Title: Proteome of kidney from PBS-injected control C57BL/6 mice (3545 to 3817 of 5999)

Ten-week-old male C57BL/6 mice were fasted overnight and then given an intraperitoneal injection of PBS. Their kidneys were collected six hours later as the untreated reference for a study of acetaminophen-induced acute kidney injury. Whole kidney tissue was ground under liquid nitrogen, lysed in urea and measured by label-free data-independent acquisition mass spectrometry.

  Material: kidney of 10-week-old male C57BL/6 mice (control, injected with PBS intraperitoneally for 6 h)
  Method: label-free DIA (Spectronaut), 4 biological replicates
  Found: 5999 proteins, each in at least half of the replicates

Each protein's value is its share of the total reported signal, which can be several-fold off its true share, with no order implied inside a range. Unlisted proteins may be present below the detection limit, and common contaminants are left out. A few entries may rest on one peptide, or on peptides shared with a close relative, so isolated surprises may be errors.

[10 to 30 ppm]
gene	protein
Aak1	AP2-associated protein kinase 1
Acaca	Acetyl-CoA carboxylase 1
Acmsd	2-amino-3-carboxymuconate-6-semialdehyde decarboxylase
Acot3	Acyl-coenzyme A thioesterase 3
Adnp	Activity-dependent neuroprotector homeobox protein
Ampd2	AMP deaminase 2
Ankrd17	Ankyrin repeat domain-containing protein 17
Aoah	Acyloxyacyl hydrolase
Aqp4	Aquaporin-4
Aqr	RNA helicase aquarius
Arhgap17	Rho GTPase-activating protein 17
Arhgap24	Rho GTPase-activating protein 24
Arid1a	AT-rich interactive domain-containing protein 1A
Arvcf	Splicing regulator ARVCF
Asb9	Ankyrin repeat and SOCS box protein 9
Aspn	Asporin
Atg16l1	Autophagy-related protein 16-1
Aup1	Lipid droplet-regulating VLDL assembly factor AUP1
Bcas2	Pre-mRNA-splicing factor SPF27
Bclaf1	Bcl-2-associated transcription factor 1
Bloc1s5	Biogenesis of lysosome-related organelles complex 1 subunit 5
C4bpa	C4b-binding protein
C9	Complement component C9
Cad	Multifunctional protein CAD
Calcrl	Calcitonin gene-related peptide type 1 receptor
Carm1	Histone-arginine methyltransferase CARM1
Cars2	Probable cysteine--tRNA ligase, mitochondrial
Ccdc124	Coiled-coil domain-containing protein 124
Ccdc90b	Coiled-coil domain-containing protein 90B, mitochondrial
Cdc73	Parafibromin
Cep250	Centrosome-associated protein CEP250
Cfdp1	Craniofacial development protein 1
Cfp	Properdin
Cggbp1	CGG triplet repeat-binding protein 1
Chac2	Putative glutathione-specific gamma-glutamylcyclotransferase 2
Chchd7	Coiled-coil-helix-coiled-coil-helix domain-containing protein 7
Chmp7	Charged multivesicular body protein 7
Ciao3	Cytosolic iron-sulfur assembly component 3
Cisd2	CDGSH iron-sulfur domain-containing protein 2
Ckap4	Cytoskeleton-associated protein 4
Clp1	Polyribonucleotide 5'-hydroxyl-kinase Clp1
Copz2	Coatomer subunit zeta-2
Cstf3	Cleavage stimulation factor subunit 3
Ctdspl	CTD small phosphatase-like protein
Cwc15	Spliceosome-associated protein CWC15 homolog
Cyb5d2	Neuferricin
Cyba	Cytochrome b-245 light chain
D2hgdh	D-2-hydroxyglutarate dehydrogenase, mitochondrial
Dip2a	Disco-interacting protein 2 homolog A
Dnaja4	DnaJ homolog subfamily A member 4
Dnajb2	DnaJ homolog subfamily B member 2
Dnajc30	DnaJ homolog subfamily C member 30, mitochondrial
Dnm3	Dynamin-3
Dock7	Dedicator of cytokinesis protein 7
Dpy30	Protein dpy-30 homolog
Dtd2	D-aminoacyl-tRNA deacylase 2
Dtnbp1	Dysbindin
Ears2	Nondiscriminating glutamyl-tRNA synthetase EARS2, mitochondrial
Engase	Cytosolic endo-beta-N-acetylglucosaminidase
Erg28	Ergosterol biosynthetic protein 28 homolog
Exosc9	Exosome complex component RRP45
F12	Coagulation factor XII
F13b	Coagulation factor XIII B chain
Fads1	Acyl-CoA (8-3)-desaturase
Fam120c	Constitutive coactivator of PPAR-gamma-like protein 2
Fblim1	Filamin-binding LIM protein 1
Fcsk	L-fucose kinase
Fen1	Flap endonuclease 1
Fer1l4	Fer-1-like protein 4
Ferry3	FERRY endosomal RAB5 effector complex subunit 3
Fip1l1	Pre-mRNA 3'-end-processing factor FIP1
Flvcr2	Choline/ethanolamine transporter FLVCR2
Fmnl3	Formin-like protein 3
Gbp6	Guanylate-binding protein 6
Gimap8	GTPase IMAP family member 8
Glb1l2	Beta-galactosidase-1-like protein 2
Gmppa	Mannose-1-phosphate guanylyltransferase regulatory subunit alpha
Gnb5	Guanine nucleotide-binding protein subunit beta-5
Gnl1	Guanine nucleotide-binding protein-like 1
Golga5	Golgin subfamily A member 5
Gpt2	Alanine aminotransferase 2
Gstm7	Glutathione S-transferase Mu 7
Gtf2a1	Transcription initiation factor IIA subunit 1
Gtf2b	Transcription initiation factor IIB
Hdac2	Histone deacetylase 2
Hddc2	5'-deoxynucleotidase HDDC2
Hectd1	E3 ubiquitin-protein ligase HECTD1
Herc4	Probable E3 ubiquitin-protein ligase HERC4
Hexa	Beta-hexosaminidase subunit alpha
Hikeshi	Protein Hikeshi
Hnrnpf	Heterogeneous nuclear ribonucleoprotein F
Hpgd	15-hydroxyprostaglandin dehydrogenase [NAD(+)]
Hpn	Serine protease hepsin
Hspa2	Heat shock-related 70 kDa protein 2
Hspbp1	Hsp70-binding protein 1
Htatsf1	17S U2 SnRNP complex component HTATSF1
Ifit3	Interferon-induced protein with tetratricopeptide repeats 3
Il16	Pro-interleukin-16
Ilkap	Integrin-linked kinase-associated serine/threonine phosphatase 2C
Itsn2	Intersectin-2
Jchain	Immunoglobulin J chain
Kcnj10	ATP-sensitive inward rectifier potassium channel 10
Kif3a	Kinesin-like protein KIF3A
Kti12	Protein KTI12 homolog
Ldah	Lipid droplet-associated hydrolase
Ldlrap1	Low density lipoprotein receptor adapter protein 1
Lemd2	LEM domain-containing protein 2
Lgalsl	Galectin-related protein
Lpin1	Phosphatidate phosphatase LPIN1
Lrrk2	Leucine-rich repeat serine/threonine-protein kinase 2
Luzp1	Leucine zipper protein 1
Maea	E3 ubiquitin-protein transferase MAEA
Marchf5	E3 ubiquitin-protein ligase MARCHF5
Mbd2	Methyl-CpG-binding domain protein 2
Me2	NAD-dependent malic enzyme, mitochondrial
Mertk	Tyrosine-protein kinase Mer
Micu1	Calcium uptake protein 1, mitochondrial
Misp	Mitotic interactor and substrate of PLK1
Mlf2	Myeloid leukemia factor 2
Mmgt1	ER membrane protein complex subunit 5
Mms19	MMS19 nucleotide excision repair protein homolog
Mospd2	Motile sperm domain-containing protein 2
Mpc1	Mitochondrial pyruvate carrier 1
Mrm3	rRNA methyltransferase 3, mitochondrial
Mycbp	c-Myc-binding protein
Myo1e	Unconventional myosin-Ie
Naa10	N-alpha-acetyltransferase 10
Naa25	N-alpha-acetyltransferase 25, NatB auxiliary subunit
Naalad2	N-acetylated-alpha-linked acidic dipeptidase 2
Nars2	Asparaginyl-tRNA synthetase
Ndufaf5	Arginine-hydroxylase NDUFAF5, mitochondrial
Neo1	Neogenin
Nherf4	Na(+)/H(+) exchange regulatory cofactor NHE-RF4
Nhsl3	NHS-like protein 3
Nmrk1	Nicotinamide riboside kinase 1
Nudt16l1	Tudor-interacting repair regulator protein
Nup214	Nuclear pore complex protein Nup214
Obp1b	Odorant-binding protein 1b
Ociad2	OCIA domain-containing protein 2
Osbpl6	Oxysterol-binding protein-related protein 6
P01674	Ig kappa chain V-III region PC 2154
Pard6b	Partitioning defective 6 homolog beta
Pars2	Probable proline--tRNA ligase, mitochondrial
Pcm1	Pericentriolar material 1 protein
Pcmtd1	Protein-L-isoaspartate O-methyltransferase domain-containing protein 1
Pcnx4	Pecanex-like protein 4
Pde1a	Dual specificity calcium/calmodulin-dependent 3',5'-cyclic nucleotide phosphodiesterase 1A
Pdp1	[Pyruvate dehydrogenase [acetyl-transferring]]-phosphatase 1, mitochondrial
Pdzd11	PDZ domain-containing protein 11
Pglyrp2	N-acetylmuramoyl-L-alanine amidase
Pigk	GPI-anchor transamidase
Pigs	GPI-anchor transamidase component PIGS
Pik3r1	Phosphatidylinositol 3-kinase regulatory subunit alpha
Plaat3	Phospholipase A and acyltransferase 3
Plekho2	Pleckstrin homology domain-containing family O member 2
Plin1	Perilipin-1
Ppp1r12b	Protein phosphatase 1 regulatory subunit 12B
Ppp1r12c	Protein phosphatase 1 regulatory subunit 12C
Ppp2r2d	Serine/threonine-protein phosphatase 2A 55 kDa regulatory subunit B delta isoform
Ppp4r1	Serine/threonine-protein phosphatase 4 regulatory subunit 1
Ppp6c	Serine/threonine-protein phosphatase 6 catalytic subunit
Prkcq	Protein kinase C theta type
Ptpn13	Tyrosine-protein phosphatase non-receptor type 13
Q8C3W1	Uncharacterized protein C1orf198 homolog
Q9CWB7	Glutaredoxin-like protein C5orf63 homolog
Rab12	Ras-related protein Rab-12
Rab32	Ras-related protein Rab-32
Rabep2	Rab GTPase-binding effector protein 2
Rapgef3	Rap guanine nucleotide exchange factor 3
Raver1	Ribonucleoprotein PTB-binding 1
Rdh10	Retinol dehydrogenase 10
Rhog	Rho-related GTP-binding protein RhoG
Ripk1	Receptor-interacting serine/threonine-protein kinase 1
Rnaset2a/Rnaset2b	Ribonuclease T2-A
Rnf114	E3 ubiquitin-protein ligase RNF114
Rpa1	Replication protein A 70 kDa DNA-binding subunit
Rpa2	Replication protein A 32 kDa subunit
Rptor	Regulatory-associated protein of mTOR
Rusf1	RUS family member 1
Rwdd4	RWD domain-containing protein 4
Selenom	Selenoprotein M
Septin2	Septin-2
Sh3bgrl2	SH3 domain-binding glutamic acid-rich-like protein 2
Sh3gl2	Endophilin-A1
Sh3glb2	Endophilin-B2
Shtn1	Shootin-1
Skp1	S-phase kinase-associated protein 1
Skt	Sickle tail protein
Slc46a1	Proton-coupled folate transporter
Slc51a	Organic solute transporter subunit alpha
Sms	Spermine synthase
Stam2	Signal transducing adapter molecule 2
Steap2	Metalloreductase STEAP2
Steap3	Metalloreductase STEAP3
Stk3	Serine/threonine-protein kinase 3
Stxbp1	Syntaxin-binding protein 1
Stxbp4	Syntaxin-binding protein 4
Sun1	SUN domain-containing protein 1
Svs3a	Seminal vesicle secretory protein 3A
Sympk	Symplekin
Taok3	Serine/threonine-protein kinase TAO3
Tbc1d5	TBC1 domain family member 5
Tcof1	Treacle protein
Them6	Protein THEM6
Thsd7a	Thrombospondin type-1 domain-containing protein 7A
Thumpd3	tRNA (guanine(6)-N(2))-methyltransferase THUMP3
Tm4sf1	Transmembrane 4 L6 family member 1
Tmed1	Transmembrane emp24 domain-containing protein 1
Tmem144	Transmembrane protein 144
Tmub1	Transmembrane and ubiquitin-like domain-containing protein 1
Tom1l1	TOM1-like protein 1
Tra2a	Transformer-2 protein homolog alpha
Trim56	E3 ubiquitin-protein ligase TRIM56
Trip12	E3 ubiquitin-protein ligase TRIP12
Twf2	Twinfilin-2
Ube3c	Ubiquitin-protein ligase E3C
Vasp	Vasodilator-stimulated phosphoprotein
Vps13a	Intermembrane lipid transfer protein VPS13A
Vps33a	Vacuolar protein sorting-associated protein 33A
Wdfy3	WD repeat and FYVE domain-containing protein 3
Wdr20	WD repeat-containing protein 20
Wdr26	WD repeat-containing protein 26
Wdr7	WD repeat-containing protein 7
Wdr81	WD repeat-containing protein 81
Xpot	Exportin-T
Znf22	Zinc finger protein 22
Znfx1	NFX1-type zinc finger-containing protein 1

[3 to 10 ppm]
gene	protein
Aif1	Allograft inflammatory factor 1
Arhgef18	Rho guanine nucleotide exchange factor 18
Bloc1s2	Biogenesis of lysosome-related organelles complex 1 subunit 2
C1galt1c1	C1GALT1-specific chaperone 1
Cdh6	Cadherin-6
Ddo	D-aspartate oxidase
Dera	Deoxyribose-phosphate aldolase
Exosc4	Exosome complex component RRP41
Fam136a	Protein FAM136A
Fbxl22	F-box and leucine-rich protein 22
Hycc2	Hyccin 2
Il1r1	Interleukin-1 receptor type 1
Irf2bp2	Interferon regulatory factor 2-binding protein 2
Kpna3	Importin subunit alpha-4
Lpgat1	Acyl-CoA:lysophosphatidylglycerol acyltransferase 1
Lrrfip1	Leucine-rich repeat flightless-interacting protein 1
Nckipsd	NCK-interacting protein with SH3 domain
Nrf1	Nuclear respiratory factor 1
Ntn4	Netrin-4
Nup50	Nuclear pore complex protein Nup50
Nup85	Nuclear pore complex protein Nup85
Osbpl2	Oxysterol-binding protein-related protein 2
Palm3	Paralemmin-3
Pdcl3	Phosducin-like protein 3
Pggt1b	Geranylgeranyl transferase type-1 subunit beta
Polr2j	DNA-directed RNA polymerase II subunit RPB11
Procr	Endothelial protein C receptor
Ptgfrn	Prostaglandin F2 receptor negative regulator
Rab23	Ras-related protein Rab-23
Rbbp5	Retinoblastoma-binding protein 5
Rbm10	RNA-binding protein 10
Rbm12	RNA-binding protein 12
Rmc1	Regulator of MON1-CCZ1 complex
Rpl35a	Large ribosomal subunit protein eL33
Stat6	Signal transducer and transcription activator 6
Stom	Stomatin
Tbl1x	F-box-like/WD repeat-containing protein TBL1X
Tprg1l	Tumor protein p63-regulated gene 1-like protein
Traf6	TNF receptor-associated factor 6
Trim2	Tripartite motif-containing protein 2
Ube2o	(E3-independent) E2 ubiquitin-conjugating enzyme UBE2O
Vkorc1l1	Vitamin K epoxide reductase complex subunit 1-like protein 1
Wdr33	pre-mRNA 3' end processing protein WDR33
Wdr44	WD repeat-containing protein 44
Wnk1	Serine/threonine-protein kinase WNK1
Zc3h15	Zinc finger CCCH domain-containing protein 15